BT_4252 – Glycosyl hydrolase family 109 protein 2, Bacteroides thetaiotaomicron

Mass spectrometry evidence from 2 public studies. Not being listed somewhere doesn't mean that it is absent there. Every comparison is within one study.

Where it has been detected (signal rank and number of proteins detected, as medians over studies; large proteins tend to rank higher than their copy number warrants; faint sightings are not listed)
- cultured cells — rank 930 of 1500 (1 study)

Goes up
- rokA (glucokinase) deletion vs wild type, in whole cells of Bacteroides thetaiotaomicron VPI-5482: 1.6× (n=5)
- rokA deletion in ppGpp0 background vs ppGpp0 alone, in whole cells of Bacteroides thetaiotaomicron VPI-5482: 1.7× (n=6)

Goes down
- BT1221 (G6PDH) deletion vs wild type, in whole cells of Bacteroides thetaiotaomicron VPI-5482: 2× (n=6)